## Gly-Glu

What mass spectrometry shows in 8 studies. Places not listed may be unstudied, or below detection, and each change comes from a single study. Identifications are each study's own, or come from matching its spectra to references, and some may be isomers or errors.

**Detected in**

  blood serum (Homo sapiens) — 2 studies
  jejunum lumen (Homo sapiens) — 1 study
  intestinal lumen (Homo sapiens) — 1 study
  stool (Homo sapiens) — 1 study
  A549 cells (Homo sapiens) — 1 study
  A549 cells (Homo sapiens with Rickettsia parkeri) — 1 study
  red blood cells (Homo sapiens) — 1 study
  cecal contents (Mus musculus) — 1 study
  cecal contents (Mus musculus with Eggerthella lenta) — 1 study
  large intestine contents (Mus musculus) — 1 study
  large intestine contents (Mus musculus with Eggerthella lenta) — 1 study
  small intestine contents (Mus musculus) — 1 study
  small intestine contents (Mus musculus with Eggerthella lenta) — 1 study
  blood serum (Mus musculus) — 1 study
  hippocampus (Rattus norvegicus) — 1 study

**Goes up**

  immediately after race walking vs before exercise, in serum of male student race walkers: 2.2x (n=19)